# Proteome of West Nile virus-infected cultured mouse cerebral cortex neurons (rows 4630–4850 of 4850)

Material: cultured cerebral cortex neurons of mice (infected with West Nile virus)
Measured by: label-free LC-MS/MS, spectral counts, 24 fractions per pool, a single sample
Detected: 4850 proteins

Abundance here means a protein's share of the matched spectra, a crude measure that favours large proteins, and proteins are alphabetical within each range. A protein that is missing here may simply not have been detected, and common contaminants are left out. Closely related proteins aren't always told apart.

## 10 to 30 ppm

| gene | accession | name |
| --- | --- | --- |
| Acot8 | P58137 | Acyl-coenzyme A thioesterase 8 |
| Adcy2 | Q80TL1 | Adenylate cyclase type 2 |
| Afg1l | Q3V384 | AFG1-like ATPase |
| Ambra1 | A2AH22 | Activating molecule in BECN1-regulated autophagy protein 1 |
| Ankrd10 | Q99LW0 | Ankyrin repeat domain-containing protein 10 |
| Ankrd13d | Q6PD24 | Ankyrin repeat domain-containing protein 13D |
| Ankrd40 | Q5SUE8 | Ankyrin repeat domain-containing protein 40 |
| Ap1m2 | Q9WVP1 | AP-1 complex subunit mu-2 |
| Ap4s1 | Q9WVL1 | AP-4 complex subunit sigma-1 |
| Aptx | Q7TQC5 | Aprataxin |
| Arap2 | Q8BZ05 | Arf-GAP with Rho-GAP domain, ANK repeat and PH domain-containing protein 2 |
| Arl6ip6 | Q8BH07 | ADP-ribosylation factor-like protein 6-interacting protein 6 |
| Atf6b | O35451 | Cyclic AMP-dependent transcription factor ATF-6 beta |
| Atg2a | Q6P4T0 | Autophagy-related protein 2 homolog A |
| Atp11a | P98197 | Phospholipid-transporting ATPase IH |
| Atpaf1 | Q811I0 | ATP synthase mitochondrial F1 complex assembly factor 1 |
| Atxn1l | P0C7T6 | Ataxin-1-like |
| Atxn7l3 | A2AWT3 | Ataxin-7-like protein 3 |
| Atxn7l3b | Q3UD01 | Ataxin-7-like protein 3B |
| B4galnt4 | Q766D5 | N-acetyl-beta-glucosaminyl-glycoprotein 4-beta-N-acetylgalactosaminyltransferase 1 |
| Banp | Q8VBU8 | Protein BANP |
| Birc2 | Q62210 | Baculoviral IAP repeat-containing protein 2 |
| Bloc1s4 | Q8VED2 | Biogenesis of lysosome-related organelles complex 1 subunit 4 |
| Bok | O35425 | Bcl-2-related ovarian killer protein |
| Casp2 | P29594 | Caspase-2 |
| Cbfa2t3/Runx1t1 | O54972 | Protein CBFA2T3 |
| Ccnh | Q61458 | Cyclin-H |
| Cdkn2aipnl | Q9D211 | CDKN2AIP N-terminal-like protein |
| Chmp3 | Q9CQ10 | Charged multivesicular body protein 3 |
| Chn2 | Q80XD1 | Beta-chimaerin |
| Cmss1 | Q9CZT6 | Protein CMSS1 |
| Cntnap5a | Q0V8T9 | Contactin-associated protein like 5-1 |
| Coq4 | Q8BGB8 | Ubiquinone biosynthesis protein COQ4 homolog, mitochondrial |
| Cript | O70333 | Cysteine-rich PDZ-binding protein |
| Csdc2 | Q91YQ3 | Cold shock domain-containing protein C2 |
| Dcaf6 | Q9DC22 | DDB1- and CUL4-associated factor 6 |
| Dcp1b | Q3U564 | mRNA-decapping enzyme 1B |
| Ddhd1 | Q80YA3 | Phospholipase DDHD1 |
| Ddrgk1 | Q80WW9 | DDRGK domain-containing protein 1 |
| Decr2 | Q9WV68 | Peroxisomal 2,4-dienoyl-CoA reductase [(3E)-enoyl-CoA-producing] |
| Dennd5a | Q6PAL8 | DENN domain-containing protein 5A |
| Dennd5b | A2RSQ0 | DENN domain-containing protein 5B |
| Dffa | O54786 | DNA fragmentation factor subunit alpha |
| Dhx40 | Q6PE54 | Probable ATP-dependent RNA helicase DHX40 |
| Dimt1 | Q9D0D4 | Dimethyladenosine transferase |
| Dlx1/Dlx2/Dlx5/… | Q64317 | Homeobox protein DLX-1 |
| Dpf3 | P58269 | Zinc finger protein DPF3 |
| Dph6 | Q9CQ28 | Diphthine--ammonia ligase |
| Dpp10 | Q6NXK7 | Inactive dipeptidyl peptidase 10 |
| Dync2li1 | Q8K0T2 | Cytoplasmic dynein 2 light intermediate chain 1 |
| Efr3b | Q6ZQ18 | Protein EFR3 homolog B |
| Elovl2 | Q9JLJ4 | Very long chain fatty acid elongase 2 |
| Enox1 | Q8BHR2 | Ecto-NOX disulfide-thiol exchanger 1 |
| Evi5 | P97366 | Ecotropic viral integration site 5 protein |
| Fam210b | Q9D8B6 | Protein FAM210B, mitochondrial |
| Fam76b | Q80XP8 | Protein FAM76B |
| Fastkd5 | Q7TMV3 | FAST kinase domain-containing protein 5, mitochondrial |
| Fbxl2 | Q8BH16 | F-box/LRR-repeat protein 2 |
| Fbxo38 | Q8BMI0 | F-box only protein 38 |
| Fbxo7 | Q3U7U3 | F-box only protein 7 |
| Fcho1 | Q8K285 | F-BAR domain only protein 1 |
| Fem1b | Q9Z2G0 | Protein fem-1 homolog B |
| Flnc | Q8VHX6 | Filamin-C |
| Foxj2 | Q9ES18 | Forkhead box protein J2 |
| Foxp1 | P58462 | Forkhead box protein P1 |
| Gabrb3 | P63080 | Gamma-aminobutyric acid receptor subunit beta-3 |
| Gcfc2 | Q8BKT3 | Intron Large complex component GCFC2 |
| Gemin6 | Q9CX53 | Gem-associated protein 6 |
| Gfer | P56213 | FAD-linked sulfhydryl oxidase ALR |
| Glipr2 | Q9CYL5 | Golgi-associated plant pathogenesis-related protein 1 |
| Gnal | Q8CGK7 | Guanine nucleotide-binding protein G(olf) subunit alpha |
| Gnptab | Q69ZN6 | N-acetylglucosamine-1-phosphotransferase subunits alpha/beta |
| Gpd1 | P13707 | Glycerol-3-phosphate dehydrogenase [NAD(+)], cytoplasmic |
| Gprasp3 | Q6PB60 | G protein-coupled receptor associated sorting protein 3 |
| Grik2 | P39087 | Glutamate receptor ionotropic, kainate 2 |
| Grik3 | B1AS29 | Glutamate receptor ionotropic, kainate 3 |
| Gse1 | Q3U3C9 | Genetic suppressor element 1 |
| Gtpbp10 | Q8K013 | GTP-binding protein 10 |
| Gtpbp8 | Q9CY28 | GTP-binding protein 8 |
| Hcn4 | O70507 | Potassium/sodium hyperpolarization-activated cyclic nucleotide-gated channel 4 |
| Helb | Q6NVF4 | DNA helicase B |
| Hikeshi | Q9DD02 | Protein Hikeshi |
| Hint3 | Q9CPS6 | Adenosine 5'-monophosphoramidase HINT3 |
| Homer2 | Q9QWW1 | Homer protein homolog 2 |
| Hpcal1 | P62748 | Hippocalcin-like protein 1 |
| Ing1 | Q9QXV3 | Inhibitor of growth protein 1 |
| Ints6l | Q8BND4 | Integrator complex subunit 6-like |
| Jagn1 | Q5XKN4 | Protein jagunal homolog 1 |
| Jak1 | P52332 | Tyrosine-protein kinase JAK1 |
| Jph4 | Q80WT0 | Junctophilin-4 |
| Kdm4c | Q8VCD7 | Lysine-specific demethylase 4C |
| Kifc3 | O35231 | Kinesin-like protein KIFC3 |
| Knop1 | Q9Z2Q2 | Lysine-rich nucleolar protein 1 |
| Kntc1 | Q8C3Y4 | Kinetochore-associated protein 1 |
| Lancl3 | Q8CD19 | LanC-like protein 3 |
| Ldah | Q8BVA5 | Lipid droplet-associated hydrolase |
| Lrif1 | Q8CDD9 | Ligand-dependent nuclear receptor-interacting factor 1 |
| Lrrc8c | Q8R502 | Volume-regulated anion channel subunit LRRC8C |
| Luzp1 | Q8R4U7 | Leucine zipper protein 1 |
| Map2k3/Map2k6 | O09110 | Dual specificity mitogen-activated protein kinase kinase 3 |
| Marchf6 | Q6ZQ89 | E3 ubiquitin-protein ligase MARCHF6 |
| Mavs | Q8VCF0 | Mitochondrial antiviral-signaling protein |
| Max | P28574 | Protein max |
| Mcrs1 | Q99L90 | Microspherule protein 1 |
| Med12l/Med12 | Q8BQM9 | Mediator of RNA polymerase II transcription subunit 12-like protein |
| Mid1 | O70583 | E3 ubiquitin-protein ligase Midline-1 |
| Miga2 | Q8BK03 | Mitoguardin 2 |
| Mlh1 | Q9JK91 | DNA mismatch repair protein Mlh1 |
| Mphosph6 | Q9D1Q1 | M-phase phosphoprotein 6 |
| Mrpl20 | Q9CQL4 | Large ribosomal subunit protein bL20m |
| Mrpl42 | Q9CPV3 | Large ribosomal subunit protein mL42 |
| Mrpl48 | Q8JZS9 | Large ribosomal subunit protein mL48 |
| Mrps6 | P58064 | Small ribosomal subunit protein bS6m |
| Mtmr12 | Q80TA6 | Myotubularin-related protein 12 |
| Mvb12a | Q78HU3 | Multivesicular body subunit 12A |
| Myo1c | Q9WTI7 | Unconventional myosin-Ic |
| Naa20 | P61600 | N-alpha-acetyltransferase 20 |
| Nbn | Q9R207 | Nibrin |
| Ndufaf4 | Q9D1H6 | NADH dehydrogenase [ubiquinone] 1 alpha subcomplex assembly factor 4 |
| Nek6 | Q9ES70 | Serine/threonine-protein kinase Nek6 |
| Neu1 | O35657 | Sialidase-1 |
| Nherf2 | Q9JHL1 | Na(+)/H(+) exchange regulatory cofactor NHE-RF2 |
| Nol11 | Q8BJW5 | Nucleolar protein 11 |
| Notch1 | Q01705 | Neurogenic locus notch homolog protein 1 |
| Nr2c1 | Q505F1 | Nuclear receptor subfamily 2 group C member 1 |
| Nr2f2 | P43135 | COUP transcription factor 2 |
| Nt5m | Q8VCE6 | 5'(3')-deoxyribonucleotidase, mitochondrial |
| Nuak1 | Q641K5 | NUAK family SNF1-like kinase 1 |
| Paat | Q9D2Q3 | ATPase PAAT |
| Papolg | Q6PCL9 | Poly(A) polymerase gamma |
| Pard3 | Q99NH2 | Partitioning defective 3 homolog |
| Paxip1 | Q6NZQ4 | PAX-interacting protein 1 |
| Pdss1 | Q33DR2 | All trans-polyprenyl-diphosphate synthase PDSS1 |
| Pecr | Q99MZ7 | Peroxisomal trans-2-enoyl-CoA reductase |
| Phactr4 | Q501J7 | Phosphatase and actin regulator 4 |
| Phc1 | Q64028 | Polyhomeotic-like protein 1 |
| Phf8 | Q80TJ7 | Histone lysine demethylase PHF8 |
| Phka1 | P18826 | Phosphorylase b kinase regulatory subunit alpha, skeletal muscle isoform |
| Pign | Q9R1S3 | GPI ethanolamine phosphate transferase 1 |
| Pigo | Q9JJI6 | GPI ethanolamine phosphate transferase 3, catalytic subunit |
| Pkia | P63248 | cAMP-dependent protein kinase inhibitor alpha |
| Pole3 | Q9JKP7 | DNA polymerase epsilon subunit 3 |
| Polr1e | Q8K202 | DNA-directed RNA polymerase I subunit RPA49 |
| Pou3f2 | P31360 | POU domain, class 3, transcription factor 2 |
| Prdm16 | A2A935 | Histone-lysine N-methyltransferase PRDM16 |
| Prickle1 | Q3U5C7 | Prickle-like protein 1 |
| Ptcd1 | Q8C2E4 | Pentatricopeptide repeat-containing protein 1, mitochondrial |
| Pus3 | Q9JI38 | tRNA pseudouridine(38/39) synthase |
| Q9CWU4 | Q9CWU4 | UPF0690 protein C1orf52 homolog |
| Q9D9H8 | Q9D9H8 | Mitochondrial protein C2orf69 homolog |
| Rab40c | Q8VHQ4 | Ras-related protein Rab-40C |
| Rabggtb | P53612 | Geranylgeranyl transferase type-2 subunit beta |
| Rad18 | Q9QXK2 | E3 ubiquitin-protein ligase RAD18 |
| Raver2 | Q7TPD6 | Ribonucleoprotein PTB-binding 2 |
| Recql | Q9Z129 | ATP-dependent DNA helicase Q1 |
| Rgl2 | Q61193 | Ral guanine nucleotide dissociation stimulator-like 2 |
| Rif1 | Q6PR54 | Telomere-associated protein RIF1 |
| Rit2 | P70425 | GTP-binding protein Rit2 |
| Rp2 | Q9EPK2 | Protein XRP2 |
| Rpf1 | Q7TND5 | Ribosome production factor 1 |
| Rragb | Q6NTA4 | Ras-related GTP-binding protein B |
| Rwdd2b | Q99M03 | RWD domain-containing protein 2B |
| Sall3 | Q62255 | Sal-like protein 3 |
| Samd1 | D3YXK1 | Sterile alpha motif domain-containing protein 1 |
| Samd14 | Q8K070 | Sterile alpha motif domain-containing protein 14 |
| Saysd1 | Q8K190 | SAYSvFN domain-containing protein 1 |
| Scnm1 | Q8K136 | Sodium channel modifier 1 |
| Scrn3 | Q3TMH2 | Secernin-3 |
| Sdr39u1 | Q5M8N4 | Epimerase family protein SDR39U1 |
| Sec61a2 | Q9JLR1 | Protein transport protein Sec61 subunit alpha isoform 2 |
| Selenbp1/Selenbp2 | P17563 | Methanethiol oxidase |
| Selenok | Q9JLJ1 | Selenoprotein K |
| Sh3pxd2a | O89032 | SH3 and PX domain-containing protein 2A |
| Sh3rf3 | Q8C120 | E3 ubiquitin-protein ligase SH3RF3 |
| Sidt2 | Q8CIF6 | SID1 transmembrane family member 2 |
| Sirt7 | Q8BKJ9 | NAD-dependent protein deacetylase sirtuin-7 |
| Slc2a13 | Q3UHK1 | Proton myo-inositol cotransporter |
| Slc2a3 | P32037 | Solute carrier family 2, facilitated glucose transporter member 3 |
| Slc38a10 | Q5I012 | Solute carrier family 38 member 10 |
| Smg6 | P61406 | Telomerase-binding protein EST1A |
| Snrk | Q8VDU5 | SNF-related serine/threonine-protein kinase |
| Snrpf | P62307 | Small nuclear ribonucleoprotein F |
| Snx17 | Q8BVL3 | Sorting nexin-17 |
| Snx24 | Q9CRB0 | Sorting nexin-24 |
| Sox4 | Q06831 | Transcription factor SOX-4 |
| Sparcl1 | P70663 | SPARC-like protein 1 |
| Spcs1 | Q9D958 | Signal peptidase complex subunit 1 |
| Spred1/Spred2 | Q924S8 | Sprouty-related, EVH1 domain-containing protein 1 |
| Srrm4 | Q8BKA3 | Serine/arginine repetitive matrix protein 4 |
| Ssbp3 | Q9D032 | Single-stranded DNA-binding protein 3 |
| Stambpl1 | Q76N33 | AMSH-like protease |
| Stk10 | O55098 | Serine/threonine-protein kinase 10 |
| Stxbp3 | Q60770 | Syntaxin-binding protein 3 |
| Taf8 | Q9EQH4 | Transcription initiation factor TFIID subunit 8 |
| Tbc1d22a | Q8R5A6 | TBC1 domain family member 22A |
| Tbc1d5 | Q80XQ2 | TBC1 domain family member 5 |
| Tefm | Q5SSK3 | Transcription elongation factor, mitochondrial |
| Tfb1m | Q8JZM0 | Dimethyladenosine transferase 1, mitochondrial |
| Thg1l | Q9CY52 | Probable tRNA(His) guanylyltransferase |
| Tle4 | Q62441 | Transducin-like enhancer protein 4 |
| Tmem127 | Q8BGP5 | Transmembrane protein 127 |
| Tmem131l | Q3U3D7 | Transmembrane protein 131-like |
| Tmem201 | A2A8U2 | Transmembrane protein 201 |
| Tmem263 | Q9DAM7 | Transmembrane protein 263 |
| Traf6 | P70196 | TNF receptor-associated factor 6 |
| Ttbk2 | Q3UVR3 | Tau-tubulin kinase 2 |
| Ttc33 | Q9D6K7 | Tetratricopeptide repeat protein 33 |
| Ttc9 | Q3V038 | Tetratricopeptide repeat protein 9A |
| Ubac2 | Q8R1K1 | Ubiquitin-associated domain-containing protein 2 |
| Ube2j2 | Q6P073 | Ubiquitin-conjugating enzyme E2 J2 |
| Usp46 | P62069 | Ubiquitin carboxyl-terminal hydrolase 46 |
| Wdr83 | Q9DAJ4 | WD repeat domain-containing protein 83 |
| Wwp1 | Q8BZZ3 | NEDD4-like E3 ubiquitin-protein ligase WWP1 |
| Zdhhc13 | Q9CWU2 | Palmitoyltransferase ZDHHC13 |
| Zdhhc5 | Q8VDZ4 | Palmitoyltransferase ZDHHC5 |
| Zfp91 | Q62511 | E3 ubiquitin-protein ligase ZFP91 |
| Znf131 | Q8K3J5 | Zinc finger protein 131 |
| Znf316 | Q6PGE4 | Zinc finger protein 316 |
| Znf354c | Q571J5 | Zinc finger protein 354C |
| Znf48 | Q3US17 | Zinc finger protein 48 |
| Znf593 | Q9DB42 | Zinc finger protein 593 |